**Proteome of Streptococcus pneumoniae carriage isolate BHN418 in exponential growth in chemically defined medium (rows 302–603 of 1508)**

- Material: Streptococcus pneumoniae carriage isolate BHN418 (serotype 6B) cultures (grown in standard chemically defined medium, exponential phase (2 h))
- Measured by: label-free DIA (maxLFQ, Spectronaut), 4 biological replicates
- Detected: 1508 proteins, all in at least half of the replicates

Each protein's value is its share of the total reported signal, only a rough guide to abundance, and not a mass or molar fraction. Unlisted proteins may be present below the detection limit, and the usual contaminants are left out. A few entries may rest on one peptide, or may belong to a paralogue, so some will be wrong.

- BHN100_00660 Oligopeptide-binding protein SarA; 0.036%
- BHN100_02068 UTP--glucose-1-phosphate uridylyltransferase; 0.036%
- BHN100_00935 hypothetical protein; 0.036%
- BHN100_00066 Pneumolysin; 0.036%
- BHN100_01373 hypothetical protein; 0.036%
- BHN100_01064 Beta-glucoside kinase; 0.036%
- BHN100_01073 Hypoxanthine-guanine phosphoribosyltransferase; 0.036%
- BHN100_01513 DNA-directed RNA polymerase subunit alpha; 0.035%
- BHN100_00444 Alpha-acetolactate decarboxylase; 0.035%
- BHN100_00943 HTH-type transcriptional regulator GmuR; 0.035%
- BHN100_01849 Ribosome biogenesis GTPase A; 0.035%
- BHN100_01303 DNA-directed RNA polymerase subunit beta; 0.034%
- BHN100_01304 DNA-directed RNA polymerase subunit beta'; 0.034%
- BHN100_01542 Proline--tRNA ligase; 0.034%
- BHN100_02026 putative protein; 0.034%
- BHN100_02054 hypothetical protein; 0.034%
- BHN100_01406 Ribonuclease Y; 0.034%
- BHN100_01963 Valine--tRNA ligase; 0.034%
- BHN100_01004 ATP-dependent RNA helicase CshA; 0.034%
- BHN100_00505 Aspartate carbamoyltransferase; 0.033%
- BHN100_00733 GMP synthase [glutamine-hydrolyzing]; 0.033%
- BHN100_00785 hypothetical protein; 0.033%
- BHN100_01596 Adenylosuccinate synthetase; 0.033%
- BHN100_01292 Inner membrane protein YbhL; 0.033%
- BHN100_00236 Undecaprenyl-diphosphatase; 0.033%
- BHN100_01688 Cell division ATP-binding protein FtsE; 0.033%
- BHN100_01689 Cell division protein FtsX; 0.032%
- BHN100_00746 ADP-ribose pyrophosphatase; 0.032%
- BHN100_01705 Free methionine-R-sulfoxide reductase; 0.032%
- BHN100_01435 UDP-N-acetylmuramoylalanine--D-glutamate ligase; 0.032%
- BHN100_01972 Cell cycle protein GpsB; 0.032%
- BHN418_02107 hypothetical protein; 0.032%
- BHN100_01039 Branched-chain-amino-acid aminotransferase; 0.032%
- BHN100_01951 Ribonuclease J 1; 0.032%
- BHN100_00117 GTP cyclohydrolase 1; 0.032%
- BHN100_01286 Pur operon repressor; 0.031%
- BHN100_00436 Alanine--tRNA ligase; 0.031%
- BHN100_01005 GTP-sensing transcriptional pleiotropic repressor CodY; 0.031%
- BHN100_00816 Glutamyl aminopeptidase; 0.031%
- BHN100_01746 Maltose/maltodextrin-binding protein; 0.031%
- BHN100_00160 Cyclic di-AMP synthase CdaA; 0.031%
- BHN100_01115 Nucleoid occlusion factor SlmA; 0.031%
- BHN100_00992 Spermidine/spermine N(1)-acetyltransferase; 0.031%
- BHN100_01683 hypothetical protein; 0.031%
- BHN100_01198 Queuosine precursor transporter QueT; 0.031%
- BHN100_01755 Inner membrane protein YbaN; 0.031%
- BHN100_01822 DegV domain-containing protein; 0.031%
- BHN100_00128 Ribosomal small subunit pseudouridine synthase A; 0.031%
- BHN100_01413 Streptothricin hydrolase; 0.03%
- BHN100_00368 D-aminoacyl-tRNA deacylase; 0.03%
- BHN100_01925 Adenylosuccinate lyase; 0.03%
- BHN100_00148 Triosephosphate isomerase; 0.03%
- BHN100_01879 Thiosulfate sulfurtransferase GlpE; 0.03%
- BHN100_01308 putative ABC transporter ATP-binding protein YknY; 0.03%
- BHN100_01803 Ribonucleoside-diphosphate reductase subunit alpha 1; 0.03%
- BHN100_02018 hypothetical protein; 0.03%
- BHN100_00338 S-ribosylhomocysteine lyase; 0.03%
- BHN100_00116 Bifunctional folate synthesis protein; 0.029%
- BHN100_00451 Phosphate transport system permease protein PstC; 0.029%
- BHN100_00179 Asparagine--tRNA ligase; 0.029%
- BHN100_00267 Glutamyl aminopeptidase; 0.029%
- BHN100_00535 Ribose-phosphate pyrophosphokinase; 0.029%
- BHN100_01327 Exodeoxyribonuclease 7 small subunit; 0.029%
- BHN100_01048 Dihydroxy-acid dehydratase; 0.029%
- BHN100_01856 2-oxoisovalerate dehydrogenase subunit beta; 0.029%
- BHN100_01164 Ribosomal RNA small subunit methyltransferase I; 0.029%
- BHN418_00539 Tyrosine-protein kinase CpsD; 0.028%
- BHN418_02024 hypothetical protein; 0.028%
- BHN100_00718 Regulatory protein MgsR; 0.028%
- BHN100_01207 hypothetical protein; 0.028%
- BHN100_01008 Trehalose import ATP-binding protein SugC; 0.028%
- BHN100_01837 HTH-type transcriptional regulator HdfR; 0.028%
- BHN100_00124 PTS system mannose-specific EIIAB component; 0.028%
- BHN100_00985 Polyribonucleotide nucleotidyltransferase; 0.028%
- BHN100_01516 hypothetical protein; 0.028%
- BHN100_00506 Bifunctional protein PyrR; 0.028%
- BHN100_00805 CBS domain-containing protein YkuL; 0.027%
- BHN100_00834 Xanthine phosphoribosyltransferase; 0.027%
- BHN100_01579 hypothetical protein; 0.027%
- BHN100_01815 NADP-dependent glyceraldehyde-3-phosphate dehydrogenase; 0.027%
- BHN100_00812 Petrobactin import ATP-binding protein YclP; 0.027%
- BHN100_01368 Phospho-2-dehydro-3-deoxyheptonate aldolase, Phe-sensitive; 0.027%
- BHN100_00202 Methionine aminopeptidase 1; 0.027%
- BHN418_00541 General stress protein A; 0.027%
- BHN100_01859 hypothetical protein; 0.027%
- BHN100_02051 Ribosome maturation factor RimM; 0.027%
- BHN100_00077 Putative N-acetyl-LL-diaminopimelate aminotransferase; 0.027%
- BHN100_01694 putative dihydroorotate dehydrogenase A (fumarate); 0.027%
- BHN100_00840 putative multidrug resistance ABC transporter ATP-binding/permease protein YheI; 0.026%
- BHN418_01656 DNA protection during starvation protein; 0.026%
- BHN100_00430 Shikimate dehydrogenase (NADP(+)); 0.026%
- BHN100_01141 putative glycerol uptake facilitator protein; 0.026%
- BHN100_00299 hypothetical protein; 0.026%
- BHN100_00115 Response regulator ArlR; 0.026%
- BHN100_00937 hypothetical protein; 0.026%
- BHN100_01717 Lactose phosphotransferase system repressor; 0.026%
- BHN100_00106 Septation ring formation regulator EzrA; 0.026%
- BHN100_01287 Diaminopimelate decarboxylase; 0.025%
- BHN100_01315 Biofilm regulatory protein A; 0.025%
- BHN100_01860 Dihydroorotase; 0.025%
- BHN100_01697 hypothetical protein; 0.025%
- BHN100_00670 Endolytic murein transglycosylase; 0.025%
- BHN100_00221 hypothetical protein; 0.025%
- BHN100_01376; 0.025%
- BHN100_02056 Biotin transporter BioY2; 0.025%
- BHN100_01338 DNA gyrase subunit A; 0.025%
- BHN100_01923 N5-carboxyaminoimidazole ribonucleotide synthase; 0.025%
- BHN100_01175 hypothetical protein; 0.025%
- BHN100_00924 hypothetical protein; 0.025%
- BHN100_01131 Cell shape-determining protein MreC; 0.025%
- BHN100_02081 Maltodextrin phosphorylase; 0.024%
- BHN100_00541 tRNA-specific adenosine deaminase; 0.024%
- BHN100_01321 Elongation factor 4; 0.024%
- BHN100_00583 Ribose-5-phosphate isomerase A; 0.024%
- BHN100_00600 Galactose/methyl galactoside import ATP-binding protein MglA; 0.024%
- BHN100_00156 Nucleotide-binding protein YvcJ; 0.024%
- BHN100_01119 putative ABC transporter ATP-binding protein YbiT; 0.024%
- BHN100_00309 hypothetical protein; 0.024%
- BHN100_00813 Ferric enterobactin transport system permease protein FepD; 0.024%
- BHN100_02032 L-threonine dehydratase biosynthetic IlvA; 0.024%
- BHN100_02092 Cysteine synthase; 0.024%
- BHN100_00037 Oligosaccharide 4-alpha-D-glucosyltransferase; 0.024%
- BHN100_00450 Phosphate transport system permease protein PstA 2; 0.024%
- BHN100_01151 Sugar phosphatase YidA; 0.023%
- BHN100_01377 FMN reductase; 0.023%
- BHN100_00566 hypothetical protein; 0.023%
- BHN100_00250 Aminopyrimidine aminohydrolase; 0.023%
- BHN100_01469 hypothetical protein; 0.023%
- BHN100_00421 hypothetical protein; 0.023%
- BHN100_01508 Adenylate kinase; 0.023%
- BHN100_00951 HTH-type transcriptional regulator KdgR; 0.023%
- BHN100_01544 Glutamine--fructose-6-phosphate aminotransferase [isomerizing]; 0.023%
- BHN100_01775 Membrane-bound lytic murein transglycosylase F; 0.023%
- BHN100_00584 Phosphopentomutase; 0.023%
- BHN100_00153 ATP-dependent Clp protease ATP-binding subunit ClpX; 0.023%
- BHN100_01454 hypothetical protein; 0.023%
- BHN100_01685 High-affinity branched-chain amino acid transport ATP-binding protein LivF; 0.023%
- BHN100_01533 Leucine--tRNA ligase; 0.023%
- BHN418_01291 hypothetical protein; 0.023%
- BHN100_01835 Thiosulfate sulfurtransferase GlpE; 0.023%
- BHN100_00504 Carbamoyl-phosphate synthase small chain; 0.023%
- BHN100_00217 hypothetical protein; 0.023%
- BHN100_01679 ATP-dependent Clp protease proteolytic subunit; 0.022%
- BHN100_01751 Arginine--tRNA ligase; 0.022%
- BHN100_00999 Xaa-Pro dipeptidase; 0.022%
- BHN100_02053 hypothetical protein; 0.022%
- BHN100_01845 Formylaminopyrimidine-binding protein; 0.022%
- BHN100_01475 Putative pre-16S rRNA nuclease; 0.022%
- BHN100_01105 Chromosomal replication initiator protein DnaA; 0.022%
- BHN418_00542 hypothetical protein; 0.022%
- BHN100_00218 Phosphoenolpyruvate carboxylase; 0.022%
- BHN100_00703 Glyoxal reductase; 0.022%
- BHN100_01770 5-amino-6-(5-phospho-D-ribitylamino)uracil phosphatase YbjI; 0.022%
- BHN100_00530 putative protein YccU; 0.022%
- BHN100_00841 putative multidrug resistance ABC transporter ATP-binding/permease protein YheH; 0.022%
- BHN100_00213 RNA polymerase sigma factor SigA; 0.022%
- BHN100_02072 2,3,4,5-tetrahydropyridine-2,6-dicarboxylate N-acetyltransferase; 0.022%
- BHN100_00596 Pyrimidine-nucleoside phosphorylase; 0.022%
- BHN100_02027 Acetolactate synthase large subunit; 0.022%
- BHN100_01701 Putative peptidyl-prolyl cis-trans isomerase; 0.022%
- BHN100_00472 Nicotinate phosphoribosyltransferase pncB2; 0.021%
- BHN100_00154 putative GTP-binding protein EngB; 0.021%
- BHN100_00617 Chaperone protein DnaJ; 0.021%
- BHN100_00337 hypothetical protein; 0.021%
- BHN100_00716 hypothetical protein; 0.021%
- BHN100_01740 Putative efflux system component YknX; 0.021%
- BHN100_00442 UDP-N-acetylenolpyruvoylglucosamine reductase; 0.021%
- BHN100_00074 Acyl carrier protein; 0.021%
- BHN100_00581 Bifunctional protein FolD protein; 0.021%
- BHN100_01446 D-methionine-binding lipoprotein MetQ; 0.021%
- BHN100_00165 4-hydroxy-tetrahydrodipicolinate reductase; 0.021%
- BHN100_01993 hypothetical protein; 0.021%
- BHN418_01466 putative ABC transporter ATP-binding protein; 0.021%
- BHN100_01773 Glucose-6-phosphate 1-dehydrogenase; 0.021%
- BHN100_00821 hypothetical protein; 0.021%
- BHN100_02010 Biotin carboxyl carrier protein of acetyl-CoA carboxylase; 0.021%
- BHN100_00804 hypothetical protein; 0.021%
- BHN100_01922 N5-carboxyaminoimidazole ribonucleotide mutase; 0.021%
- BHN100_01680 hypothetical protein; 0.021%
- BHN100_00552 hypothetical protein; 0.021%
- BHN100_01447 Succinyl-diaminopimelate desuccinylase; 0.021%
- BHN100_01478 hypothetical protein; 0.021%
- BHN100_01686 Inosine-5'-monophosphate dehydrogenase; 0.021%
- BHN418_00543 hypothetical protein; 0.021%
- BHN100_01337 Sortase A; 0.021%
- BHN100_00972 Ferredoxin--NAD(P)(+) reductase (naphthalene dioxygenase/salicylate 5-hydroxylase ferredoxin-specific); 0.021%
- BHN100_00392 D-alanine--D-alanine ligase; 0.02%
- BHN100_00515 Signal recognition particle protein; 0.02%
- BHN100_00170 Disulfide-bond oxidoreductase YghU; 0.02%
- BHN100_01126 Cytoskeleton protein RodZ; 0.02%
- BHN100_01298 UDP-N-acetylglucosamine 1-carboxyvinyltransferase 1; 0.02%
- BHN100_00820 Choline transport ATP-binding protein OpuBA; 0.02%
- BHN100_00597 Deoxyribose-phosphate aldolase; 0.02%
- BHN100_01184 hypothetical protein; 0.02%
- BHN100_00428 Chorismate synthase; 0.02%
- BHN100_00410 5-methylthioadenosine/S-adenosylhomocysteine deaminase; 0.02%
- BHN100_01750 HTH-type transcriptional regulator MalR; 0.02%
- BHN100_01771 Sugar phosphatase YidA; 0.02%
- BHN100_01541 Putative zinc metalloprotease; 0.019%
- BHN100_01419 hypothetical protein; 0.019%
- BHN100_00105 Cysteine desulfurase IscS; 0.019%
- BHN100_01059 Lysine--tRNA ligase; 0.019%
- BHN100_01801 Lactose phosphotransferase system repressor; 0.019%
- BHN100_00619 hypothetical protein; 0.019%
- BHN100_00318 Oligoendopeptidase F, plasmid; 0.019%
- BHN100_01342 hypothetical protein; 0.019%
- BHN100_01754 putative ABC transporter ATP-binding protein; 0.019%
- BHN100_02041 putative dTDP-4-dehydrorhamnose 3,5-epimerase; 0.019%
- BHN100_01405 Guanylate kinase; 0.019%
- BHN100_01194 tRNA modification GTPase MnmE; 0.019%
- BHN100_00921 Acetate kinase; 0.019%
- BHN100_00466 Glucosamine-6-phosphate deaminase; 0.019%
- BHN100_01784 Coenzyme A biosynthesis bifunctional protein CoaBC; 0.019%
- BHN100_00385 Cell division protein SepF; 0.019%
- BHN100_01560 Transcription termination/antitermination protein NusG; 0.019%
- BHN100_01973 Ribosomal RNA large subunit methyltransferase K/L; 0.019%
- BHN100_01471 Aminopeptidase YpdF; 0.019%
- BHN100_00957 Cell division protein FtsL; 0.019%
- BHN100_00806 Tyrosine recombinase XerD-like protein; 0.019%
- BHN100_00122 5-amino-6-(5-phospho-D-ribitylamino)uracil phosphatase YitU; 0.019%
- BHN100_01889 L-serine dehydratase, alpha chain; 0.018%
- BHN100_01283 Thiamine pyrophosphokinase; 0.018%
- BHN418_00820 hypothetical protein; 0.018%
- BHN418_01854 hypothetical protein; 0.018%
- BHN100_00216 hypothetical protein; 0.018%
- BHN100_00565 High-affinity zinc uptake system binding-protein ZnuA; 0.018%
- BHN100_01862 Uracil-DNA glycosylase; 0.018%
- BHN100_00308; 0.018%
- BHN100_01183 23S rRNA (uracil-C(5))-methyltransferase RlmCD; 0.018%
- BHN100_00411 putative ABC transporter ATP-binding protein; 0.018%
- BHN100_00925 hypothetical protein; 0.018%
- BHN100_02025 hypothetical protein; 0.018%
- BHN100_01402 Methionyl-tRNA formyltransferase; 0.018%
- BHN100_00865 N-acetylglucosamine repressor; 0.018%
- BHN100_00464 HPr kinase/phosphorylase; 0.018%
- BHN100_01470 UvrABC system protein A; 0.018%
- BHN100_01031 putative ABC transporter ATP-binding protein; 0.018%
- BHN100_00911 hypothetical protein; 0.017%
- BHN100_02042 Glucose-1-phosphate thymidylyltransferase; 0.017%
- BHN100_01450 hypothetical protein; 0.017%
- BHN100_00818 Transcriptional regulator SlyA; 0.017%
- BHN100_02071 N-acetyldiaminopimelate deacetylase; 0.017%
- BHN100_01417; 0.017%
- BHN100_01941 Ktr system potassium uptake protein B; 0.017%
- BHN100_01285 3'-5' exoribonuclease YhaM; 0.017%
- BHN100_00269 Putative carboxypeptidase YodJ; 0.017%
- BHN100_01585 hypothetical protein; 0.017%
- BHN100_00768 hypothetical protein; 0.017%
- BHN100_02002 Trans-2-decenoyl-[acyl-carrier-protein] isomerase; 0.017%
- BHN100_00054 NADP-dependent 3-hydroxy acid dehydrogenase YdfG; 0.017%
- BHN100_00205 UDP-N-acetylglucosamine 1-carboxyvinyltransferase; 0.017%
- BHN100_01294 Ribosomal RNA small subunit methyltransferase D; 0.017%
- BHN100_01808 hypothetical protein; 0.017%
- BHN100_01648 Nucleoid-associated protein; 0.017%
- BHN100_00174 Peroxide stress resistance protein YaaA; 0.017%
- BHN100_00823 hypothetical protein; 0.017%
- BHN100_00109 Protein/nucleic acid deglycase 3; 0.017%
- BHN100_02024 50S ribosomal protein L28; 0.017%
- BHN100_00422 Regulatory protein MsrR; 0.016%
- BHN100_00897 Threonine synthase; 0.016%
- BHN100_00767 Endoribonuclease YbeY; 0.016%
- BHN100_00667 UDP-N-acetylmuramate--L-alanine ligase; 0.016%
- BHN100_01817 DNA ligase; 0.016%
- BHN100_00151 Dihydrofolate reductase; 0.016%
- BHN100_01790 Putative metallo-hydrolase YycJ; 0.016%
- BHN100_01948 tRNA-specific 2-thiouridylase MnmA; 0.016%
- BHN100_01057 50S ribosomal protein L33 1; 0.016%
- BHN100_01720 DNA translocase FtsK; 0.016%
- BHN100_00190 hypothetical protein; 0.016%
- BHN100_01861 8-oxo-dGTP diphosphatase; 0.016%
- BHN100_02009 3-oxoacyl-[acyl-carrier-protein] synthase 2; 0.016%
- BHN100_01028 Glutamate--tRNA ligase; 0.016%
- BHN100_00958 Penicillin-binding protein 2X; 0.016%
- BHN100_01888 5'-nucleotidase; 0.016%
- BHN100_01399 Serine/threonine-protein kinase StkP; 0.016%
- BHN100_01669 putative mannose-6-phosphate isomerase GmuF; 0.016%
- BHN100_00198 ATP-dependent DNA helicase PcrA; 0.016%
- BHN100_00305 Thymidylate synthase; 0.016%
- BHN100_01136 tRNA-dihydrouridine synthase B; 0.016%
- BHN100_00750 hypothetical protein; 0.016%
- BHN100_01793 Galactose-6-phosphate isomerase subunit LacB; 0.016%
- BHN100_00377 putative ABC transporter ATP-binding protein; 0.016%
- BHN100_02085 Replicative DNA helicase; 0.016%
- BHN100_00157 Putative gluconeogenesis factor; 0.016%
- BHN100_00416 Adapter protein MecA; 0.016%
- BHN100_00580 Glutamine transport ATP-binding protein GlnQ; 0.016%
- BHN100_00758 putative S-adenosyl-L-methionine-dependent methyltransferase TehB; 0.016%
- BHN100_01479 Cardiolipin synthase; 0.015%
- BHN100_00756 Oligoendopeptidase F, plasmid; 0.015%
- BHN100_01714 hypothetical protein; 0.015%
- BHN100_00425 3-phosphoshikimate 1-carboxyvinyltransferase; 0.015%
- BHN100_00658 HTH-type transcriptional regulator GlnR; 0.015%
- BHN100_01038 DNA topoisomerase 4 subunit A; 0.015%
- BHN100_00908 O-acetyltransferase OatA; 0.015%
- BHN100_01317 Protein RecA; 0.015%
- BHN100_00310 Ribonuclease Z; 0.015%
- BHN100_00497 hypothetical protein; 0.015%
- BHN418_01744 putative HTH-type transcriptional regulator YbbH; 0.015%
- BHN418_00970 ADP-dependent (S)-NAD(P)H-hydrate dehydratase; 0.015%
- BHN100_01412 Ribosomal silencing factor RsfS; 0.015%
- BHN100_01935 Catechol-2,3-dioxygenase; 0.015%
- BHN100_01842 ATP-dependent Clp protease ATP-binding subunit ClpC; 0.015%